PP_0712 (ADP/GDP-polyphosphate phosphotransferase) in Pseudomonas putida

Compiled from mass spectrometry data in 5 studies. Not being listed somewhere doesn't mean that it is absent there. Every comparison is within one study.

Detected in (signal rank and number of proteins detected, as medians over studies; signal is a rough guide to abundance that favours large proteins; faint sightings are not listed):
  cultured cells [no. 880 of 1900 (5 studies, 840 to 1200)]

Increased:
  engineered Pseudomonas putida KT2440 strain 2162 cells | fleQ deletion vs parent strain | 3.9× (n=4)
  Pseudomonas putida KT2440 wild-type cells carrying plasmid pTE518 | 0.5 g/L isoprenol vs glucose | 2.5× (n=2)
  Pseudomonas putida KT2440 wild-type cells carrying plasmid pTE518 | 1 g/L isoprenol vs glucose | 3.3× (n=2)
  Pseudomonas putida KT2440 wild-type cells carrying plasmid pTE518 | 2 g/L isoprenol vs glucose | 3.5× (n=2)
  Pseudomonas putida KT2440 engineered strain 2595 | 24 h vs 8 h in deepwell plates | 1.6× (n=3)